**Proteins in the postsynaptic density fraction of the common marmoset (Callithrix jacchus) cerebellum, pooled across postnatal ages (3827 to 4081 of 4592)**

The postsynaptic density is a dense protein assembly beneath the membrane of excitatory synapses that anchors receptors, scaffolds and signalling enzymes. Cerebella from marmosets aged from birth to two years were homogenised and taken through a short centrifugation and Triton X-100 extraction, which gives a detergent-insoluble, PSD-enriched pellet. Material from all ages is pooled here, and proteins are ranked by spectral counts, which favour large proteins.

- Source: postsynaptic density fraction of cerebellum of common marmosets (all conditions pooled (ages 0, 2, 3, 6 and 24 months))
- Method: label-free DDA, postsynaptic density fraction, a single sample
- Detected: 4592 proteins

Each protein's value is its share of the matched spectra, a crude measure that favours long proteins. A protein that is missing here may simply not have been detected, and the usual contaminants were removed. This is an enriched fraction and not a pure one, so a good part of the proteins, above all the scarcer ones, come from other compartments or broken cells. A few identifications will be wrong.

| gene or accession | protein | abundance (ppm) |
| --- | --- | --- |
| gi675703286 | aldehyde dehydrogenase family 3 member B1 | 19 |
| gi532348369 | protocadherin gamma-A9 isoform 1 precursor | 19 |
| gi1060974180 | 39S ribosomal protein L34, mitochondrial | 19 |
| gi1061009522 | coiled-coil domain-containing protein 7 | 19 |
| gi1061013270 | cyclin-dependent kinase 13 | 19 |
| gi296195042 | PDZ and LIM domain protein 3 isoform X1 | 19 |
| gi296206273 | plexin domain-containing protein 2 | 19 |
| gi296215435 | zinc finger protein DPF3 | 19 |
| gi296220173 | adipogenesis regulatory factor isoform X2 | 19 |
| gi296220939 | MARVEL domain-containing protein 1 | 19 |
| gi296224381 | peptidyl-prolyl cis-trans isomerase FKBP1B isoform X1 | 19 |
| gi296227410 | mitochondrial folate transporter/carrier | 19 |
| gi532452905 | F-box only protein 21 isoform 1 | 19 |
| gi675643475 | fibroblast growth factor 1 isoform X1 | 19 |
| gi675726174 | interleukin-1 receptor accessory protein isoform X1 | 19 |
| gi296207848 | leucine rich adaptor protein 1 | 19 |
| gi675716312 | trafficking protein particle complex subunit 8 | 19 |
| gi296234364 | ras-related protein R-Ras | 19 |
| gi532514450 | long-chain-fatty-acid--CoA ligase 4 isoform 2 | 19 |
| gi1060952177 | translation initiation factor IF-2, mitochondrial isoform X1 | 19 |
| gi1060993532 | activity-dependent neuroprotector homeobox protein | 19 |
| gi1061014978 | DENN domain-containing protein 2A isoform X1 | 19 |
| gi296211410 | protein kinase C-binding protein NELL2 | 19 |
| gi296217556 | RNA polymerase-associated protein CTR9 homolog | 19 |
| gi296226095 | protein disulfide-isomerase A5 | 19 |
| gi296234865 | anosmin-1 | 19 |
| gi532340943 | protein odr-4 homolog isoform 1 | 19 |
| gi532515912 | TBC1 domain family member 4 | 19 |
| gi532522754 | serine/threonine-protein kinase SIK3 | 19 |
| gi675711801 | GDNF family receptor alpha-1 isoform X1 | 19 |
| gi675744556 | gamma-interferon-inducible protein 16 | 19 |
| gi675762372 | symplekin isoform X1 | 19 |
| gi675671477 | exostosin-like 2 isoform X1 | 19 |
| gi296209879 | mitochondrial-processing peptidase subunit beta | 19 |
| gi1060949182 | LOW QUALITY PROTEIN: PH domain leucine-rich repeat-containing protein phosphatase 1 | 19 |
| gi1060960158 | LOW QUALITY PROTEIN: long-chain fatty acid transport protein 3 | 19 |
| gi1060965272 | phosphatidylinositol 3-kinase regulatory subunit alpha isoform X1 | 19 |
| gi296194764 | nipped-B-like protein isoform X1 | 19 |
| gi296211626 | SWI/SNF-related matrix-associated actin-dependent regulator of chromatin subfamily D member 1 isoform X1 | 19 |
| gi296232121 | chloride intracellular channel protein 6 | 19 |
| gi532214613 | protein Shroom2 | 19 |
| gi532217771 | unconventional myosin-IXb isoform 1 | 19 |
| gi675636372 | SLAIN motif-containing protein 1 | 19 |
| gi675637249 | Golgi membrane protein 1 | 19 |
| gi675676514 | deoxyribose-phosphate aldolase isoform X1 | 19 |
| gi1060947654 | erlin-1 | 19 |
| gi1061009971 | solute carrier family 25 member 33 isoform X1 | 19 |
| gi675669078 | protein tyrosine phosphatase type IVA 2 | 19 |
| gi296213837 | microfibrillar-associated protein 1 | 19 |
| gi675658533 | alanyl-tRNA editing protein Aarsd1 | 19 |
| gi675658250 | trafficking protein particle complex subunit 1 | 19 |
| gi675644501 | F-box/WD repeat-containing protein 11 isoform X1 | 19 |
| gi675640864 | phosphatidylinositol transfer protein beta isoform isoform X1 | 19 |
| gi532511204 | ATP-dependent (S)-NAD(P)H-hydrate dehydratase isoform b | 19 |
| gi532509714 | zinc transporter ZIP6 isoform 1 precursor | 19 |
| gi532505314 | voltage-dependent calcium channel gamma-4 subunit | 19 |
| gi532270514 | serine/threonine-protein kinase D1 | 19 |
| gi390480720 | general transcription factor 3C polypeptide 1-like | 19 |
| gi390462809 | stathmin-3 | 19 |
| gi296225402 | guanine nucleotide-binding protein-like 3 isoform X1 | 19 |
| gi532347965 | amyloid beta A4 precursor protein-binding family A member 2 isoform a | 19 |
| gi296214702 | epimerase family protein SDR39U1 | 19 |
| gi675665912 | serine/threonine-protein kinase 11-interacting protein isoform X1 | 19 |
| gi296210922 | protein FAM234B | 19 |
| gi1061011065 | regulating synaptic membrane exocytosis protein 3 isoform X1 | 19 |
| gi675659704 | coronin-6 isoform X1 | 19 |
| gi532449955 | modulator of apoptosis 1 | 19 |
| gi1060933073 | LOW QUALITY PROTEIN: SLIT and NTRK-like protein 5 | 19 |
| gi1060933752 | RCC1 and BTB domain-containing protein 1 isoform X1 | 19 |
| gi1060959851 | LOW QUALITY PROTEIN: voltage-dependent calcium channel beta subunit-associated regulatory protein | 19 |
| gi1060984429 | ran-binding protein 9 | 19 |
| gi1061001963 | LOW QUALITY PROTEIN: titin | 19 |
| gi1061014966 | 28S ribosomal protein S33, mitochondrial isoform X1 | 19 |
| gi296200362 | cystatin-C | 19 |
| gi296207611 | CAAX prenyl protease 1 homolog isoform X1 | 19 |
| gi675744825 | peroxisomal biogenesis factor 19 isoform X3 | 16 |
| gi675732549 | mitochondrial ribonuclease P protein 1 | 16 |
| gi532523988 | nuclear receptor-binding protein 2 | 16 |
| gi675727413 | WD repeat-containing protein 6 isoform X1 | 16 |
| gi675669736 | DNA methyltransferase 1-associated protein 1 isoform X1 | 16 |
| gi675670872 | mitoguardin-1 | 16 |
| gi296218426 | vacuolar protein sorting-associated protein 37C isoform X1 | 16 |
| gi296215631 | uncharacterized aarF domain-containing protein kinase 1 isoform X1 | 16 |
| gi296224758 | peroxisomal bifunctional enzyme | 16 |
| gi296229539 | TRMT1-like protein | 16 |
| gi390464050 | kelch repeat and BTB domain-containing protein 7 | 16 |
| gi296221611 | squalene synthase isoform X1 | 16 |
| gi532448851 | synemin isoform A | 16 |
| gi675741626 | leucine-rich repeat and calponin homology domain-containing protein 3 isoform X1 | 16 |
| gi296217861 | cleavage stimulation factor subunit 3 isoform X1 | 16 |
| gi1060962342 | lysophosphatidylcholine acyltransferase 1 | 16 |
| gi532342271 | protein phosphatase 1 regulatory subunit 29 precursor | 16 |
| gi675652668 | kinesin light chain 4 | 16 |
| gi1061016492 | LOW QUALITY PROTEIN: prickle-like protein 1 | 16 |
| gi675637715 | LOW QUALITY PROTEIN: probable global transcription activator SNF2L2 | 16 |
| gi1060971314 | LOW QUALITY PROTEIN: glutamate receptor ionotropic, NMDA 2D | 16 |
| gi296202790 | SWI/SNF-related matrix-associated actin-dependent regulator of chromatin subfamily E member 1 isoform X1 | 16 |
| gi1060934636 | glycine dehydrogenase (decarboxylating), mitochondrial | 16 |
| gi1060938464 | protein CASC4 isoform X1 | 16 |
| gi1060944358 | serine/threonine-protein phosphatase 6 regulatory subunit 3 isoform X1 | 16 |
| gi1060953963 | F-box/SPRY domain-containing protein 1 | 16 |
| gi1060934523 | KN motif and ankyrin repeat domain-containing protein 1 isoform X1 | 16 |
| gi1061018590 | RIMS-binding protein 2 | 16 |
| gi1060971980 | protein Smaug homolog 2 isoform X2 | 16 |
| gi1061015040 | UPF0606 protein KIAA1549 homolog isoform X1 | 16 |
| gi296198832 | F-box/LRR-repeat protein 4 isoform X1 | 16 |
| gi296199873 | transmembrane 9 superfamily member 4 isoform X1 | 16 |
| gi296204160 | signal peptidase complex catalytic subunit SEC11A isoform X1 | 16 |
| gi296204660 | tetratricopeptide repeat protein 21B isoform X1 | 16 |
| gi296212819 | iron-sulfur cluster assembly enzyme ISCU, mitochondrial | 16 |
| gi296215506 | iron-sulfur cluster assembly 2 homolog, mitochondrial isoform X1 | 16 |
| gi1060952698 | intraflagellar transport protein 172 homolog | 16 |
| gi1060983205 | alpha-2-macroglobulin receptor-associated protein isoform X1 | 16 |
| gi390473730 | LOW QUALITY PROTEIN: secreted frizzled-related protein 1 | 16 |
| gi296201980 | TATA-binding protein-associated factor 2N isoform X1 | 16 |
| gi532443559 | ras GTPase-activating protein 4 isoform 1 | 16 |
| gi296205789 | A-kinase anchor protein SPHKAP isoform X1 | 16 |
| gi1060950935 | LOW QUALITY PROTEIN: anaphase-promoting complex subunit 1 | 16 |
| gi675754193 | roundabout homolog 2 isoform X1 | 16 |
| gi532511808 | cleavage and polyadenylation specificity factor subunit 1 | 16 |
| gi532450791 | wings apart-like protein homolog | 16 |
| gi390477336 | LOW QUALITY PROTEIN: polypeptide N-acetylgalactosaminyltransferase 2 | 16 |
| gi1060959041 | centrosome-associated protein 350 isoform X2 | 16 |
| gi1060942255 | LOW QUALITY PROTEIN: teneurin-4 | 16 |
| gi532448321 | mannosyl-oligosaccharide 1,2-alpha-mannosidase IB | 16 |
| gi675766694 | WD repeat-containing protein 13 | 16 |
| gi675733153 | XK-related protein 4 | 16 |
| gi675636185 | rho guanine nucleotide exchange factor 7 isoform X1 | 16 |
| gi1060977319 | sphingosine 1-phosphate receptor 5 | 16 |
| gi532210527 | protein transport protein Sec24A isoform 1 | 16 |
| gi532503521 | protein lin-7 homolog B | 16 |
| gi1060942024 | angiomotin-like protein 1 isoform X2 | 16 |
| gi374081836 | thioredoxin reductase 1, cytoplasmic | 16 |
| gi1060930293 | beta-1,4-galactosyltransferase 7 isoform X1 | 16 |
| gi1060933463 | endothelin B receptor | 16 |
| gi675658366 | neuralized-like protein 4 isoform X1 | 16 |
| gi1060955126 | RAF proto-oncogene serine/threonine-protein kinase | 16 |
| gi1060955398 | LOW QUALITY PROTEIN: adenylate cyclase type 5 | 16 |
| gi1060969303 | E3 ubiquitin-protein ligase TTC3 isoform X1 | 16 |
| gi1060968607 | partitioning defective 6 homolog alpha isoform X1 | 16 |
| gi1061018779 | kinase suppressor of Ras 2 | 16 |
| gi1060974690 | dapper homolog 3 | 16 |
| gi532329589 | signal peptide peptidase-like 2B isoform 2 precursor | 16 |
| gi675712431 | ornithine aminotransferase, mitochondrial | 16 |
| gi675717179 | mothers against decapentaplegic homolog 4 isoform X1 | 16 |
| gi675743878 | farnesyl pyrophosphate synthase isoform X1 | 16 |
| gi675763201 | proline-rich AKT1 substrate 1 isoform X2 | 16 |
| gi675769693 | teneurin-1-like | 16 |
| gi675655303 | deoxynucleoside triphosphate triphosphohydrolase SAMHD1 isoform X1 | 16 |
| gi675652194 | bcl-2 homologous antagonist/killer | 16 |
| gi675639002 | U4/U6 small nuclear ribonucleoprotein Prp4 isoform X1 | 16 |
| gi532501687 | hydroxymethylglutaryl-CoA lyase, mitochondrial isoform 1 precursor | 16 |
| gi532439311 | trafficking protein particle complex subunit 12 | 16 |
| gi532329217 | slit homolog 3 protein isoform 2 precursor | 16 |
| gi296191102 | surfeit locus protein 6 | 16 |
| gi532204017 | protein Niban isoform 2 | 16 |
| gi390468623 | LOW QUALITY PROTEIN: SH2 domain-containing adapter protein F | 16 |
| gi296232753 | mitochondrial import inner membrane translocase subunit TIM44 isoform X1 | 16 |
| gi296230916 | guanine nucleotide-binding protein G(I)/G(S)/G(O) subunit gamma-4 | 16 |
| gi296226002 | protein transport protein Sec61 subunit alpha | 16 |
| gi296225202 | aminomethyltransferase, mitochondrial isoform X1 | 16 |
| gi296205859 | prothymosin alpha isoform X1 | 16 |
| gi296203529 | ribosomal protein 63, mitochondrial | 16 |
| gi296199361 | LOW QUALITY PROTEIN: headcase protein homolog | 16 |
| gi296195656 | exosome complex component RRP45 | 16 |
| gi1060974595 | KN motif and ankyrin repeat domain-containing protein 2 | 16 |
| gi1060940522 | endoribonuclease Dicer | 16 |
| gi1060978583 | glycine receptor subunit beta | 16 |
| gi532204859 | activating signal cointegrator 1 complex subunit 3 isoform a | 16 |
| gi532285526 | trinucleotide repeat-containing gene 6B protein isoform 2 | 16 |
| gi532450411 | liprin-beta-1 isoform 2 | 16 |
| gi532506421 | carboxypeptidase Q precursor | 16 |
| gi675640228 | LOW QUALITY PROTEIN: endoplasmic reticulum mannosyl-oligosaccharide 1,2-alpha-mannosidase | 16 |
| gi675655451 | gamma-glutamyltransferase 7 isoform X1 | 16 |
| gi675658214 | uncharacterized protein C17orf59 homolog | 16 |
| gi675658454 | pleckstrin homology domain-containing family H member 3 isoform X1 | 16 |
| gi675659583 | cyclin-dependent kinase 5 activator 1 | 16 |
| gi675661949 | probable palmitoyltransferase ZDHHC20 isoform X1 | 16 |
| gi675662344 | exosome complex component RRP43 | 16 |
| gi675680812 | ubiquitin carboxyl-terminal hydrolase 15 isoform X1 | 16 |
| gi675692180 | cleavage and polyadenylation specificity factor subunit 2 | 16 |
| gi675747269 | mitochondrial amidoxime-reducing component 1 isoform X1 | 16 |
| gi675765417 | neuronal membrane glycoprotein M6-b isoform X3 | 16 |
| gi1060992537 | ral GTPase-activating protein subunit alpha-2 isoform X1 | 16 |
| gi390461898 | ephrin type-A receptor 7 isoform X1 | 16 |
| gi532523646 | kinesin-like protein KIF3C | 16 |
| gi1060942964 | potassium voltage-gated channel subfamily C member 1 | 16 |
| gi675645969 | beta-actin-like protein 2 isoform X1 | 16 |
| gi1060939094 | heterogeneous nuclear ribonucleoproteins C1/C2 isoform X1 | 16 |
| gi1061013204 | septin-7 isoform X5 | 16 |
| gi675677117 | ELKS/Rab6-interacting/CAST family member 1 isoform X5 | 16 |
| gi675669425 | LOW QUALITY PROTEIN: microtubule-actin cross-linking factor 1 | 16 |
| gi675723612 | nuclear receptor-binding protein isoform X1 | 16 |
| gi675669844 | target of EGR1 protein 1 isoform X1 | 16 |
| gi675665752 | mitochondrial chaperone BCS1 isoform X1 | 16 |
| gi532501925 | programmed cell death protein 6 isoform 1 | 16 |
| gi532280894 | segment polarity protein dishevelled homolog DVL-3 | 16 |
| gi390469686 | cell adhesion molecule 1 isoform X6 | 16 |
| gi1060994287 | WD repeat-containing protein 81 | 16 |
| gi390466988 | retinoic acid receptor responder protein 2 | 16 |
| gi1061003137 | cell migration-inducing and hyaluronan-binding protein | 16 |
| gi1061013351 | nudC domain-containing protein 3 | 16 |
| gi296189604 | G kinase-anchoring protein 1 | 16 |
| gi296192700 | methionine adenosyltransferase 2 subunit beta isoform X1 | 16 |
| gi296196556 | sec1 family domain-containing protein 2 isoform X1 | 16 |
| gi296202705 | plexin domain-containing protein 1 isoform X1 | 16 |
| gi296205716 | secretogranin-2 | 16 |
| gi296213044 | replication factor C subunit 5 isoform X1 | 16 |
| gi296218850 | LOW QUALITY PROTEIN: beta-1,4-glucuronyltransferase 1 | 16 |
| gi296219023 | 7-dehydrocholesterol reductase | 16 |
| gi296231190 | ubiquinone biosynthesis protein COQ9, mitochondrial | 16 |
| gi296232843 | noelin-2 isoform X1 | 16 |
| gi296235279 | mediator of RNA polymerase II transcription subunit 14 | 16 |
| gi675659587 | protein Njmu-R1 isoform X1 | 16 |
| gi296236762 | ubiquitin-like protein 4A | 16 |
| gi296236899 | SWI/SNF-related matrix-associated actin-dependent regulator of chromatin subfamily B member 1 isoform X1 | 16 |
| gi296236925 | synaptogyrin-1 | 16 |
| gi675755948 | putative ribonuclease | 14 |
| gi675750692 | angiotensinogen isoform X1 | 14 |
| gi675727452 | inosine-5'-monophosphate dehydrogenase 2 isoform X1 | 14 |
| gi675679778 | synapse differentiation-inducing gene protein 1 | 14 |
| gi675667279 | WW domain-containing adapter protein with coiled-coil isoform X1 | 14 |
| gi675661682 | ethanolamine-phosphate cytidylyltransferase isoform X1 | 14 |
| gi675642382 | arf-GAP domain and FG repeat-containing protein 2 isoform X1 | 14 |
| gi675639480 | cyclin-dependent kinase 9 | 14 |
| gi532327305 | exosome complex component RRP46 | 14 |
| gi532279632 | NEDD8 precursor | 14 |
| gi675770717 | high mobility group protein B3 | 14 |
| gi296214195 | isovaleryl-CoA dehydrogenase, mitochondrial isoform X1 | 14 |
| gi675635922 | dedicator of cytokinesis protein 9 isoform X3 | 14 |
| gi296232899 | dynamin-2 isoform X8 | 14 |
| gi1060975567 | pleckstrin homology domain-containing family A member 4 isoform X1 | 14 |
| gi1060999849 | centrosomal protein of 131 kDa | 14 |
| gi1061009963 | solute carrier family 2, facilitated glucose transporter member 5 | 14 |
| gi1061011509 | RING finger protein 11 | 14 |
| gi1061018942 | LOW QUALITY PROTEIN: ubiquitin carboxyl-terminal hydrolase 11 | 14 |
| gi1061020755 | LOW QUALITY PROTEIN: regulator of nonsense transcripts 3B | 14 |
| gi296192947 | zinc finger matrin-type protein 2 | 14 |
| gi296215612 | activator of 90 kDa heat shock protein ATPase homolog 1 isoform X1 | 14 |
| gi296222963 | stAR-related lipid transfer protein 7, mitochondrial | 14 |
| gi296228506 | phosphorylase b kinase gamma catalytic chain, skeletal muscle/heart isoform | 14 |
| gi296229800 | vesicle-associated membrane protein 4 | 14 |
| gi296233990 | persulfide dioxygenase ETHE1, mitochondrial isoform X1 | 14 |
| gi296237736 | factor VIII intron 22 protein | 14 |
| gi390462624 | serine incorporator 3 | 14 |
| gi390479839 | ubiquilin-2 | 14 |
| gi532203273 | brain and acute leukemia cytoplasmic protein isoform 1 | 14 |
| gi532272634 | ATP-binding cassette sub-family B member 9 isoform 1 | 14 |
| gi1060971247 | LOW QUALITY PROTEIN: multiple epidermal growth factor-like domains protein 8 | 14 |
| gi1060960145 | protein S100-A13 | 14 |
| gi1060954283 | dystroglycan | 14 |
| gi1061020593 | sorting nexin-12 | 14 |
| gi675725726 | eukaryotic translation initiation factor 4 gamma 1 isoform X1 | 14 |
| gi1060976267 | casein kinase I | 14 |
| gi296194351 | 60S ribosomal protein L26-like | 14 |